# Macaca fascicularis A0A2K5WID4 (Uncharacterized protein)

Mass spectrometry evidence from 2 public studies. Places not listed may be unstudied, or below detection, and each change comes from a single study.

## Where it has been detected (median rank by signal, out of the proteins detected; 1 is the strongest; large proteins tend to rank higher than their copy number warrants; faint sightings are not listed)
cerebral cortex — rank 1300 of 5300 (1 study)
spinal cord — rank 1900 of 5200 (1 study)

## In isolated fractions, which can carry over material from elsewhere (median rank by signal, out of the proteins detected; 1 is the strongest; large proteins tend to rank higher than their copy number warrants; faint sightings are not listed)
cerebral cortex, synaptosomes — rank 2200 of 7900 (1 study)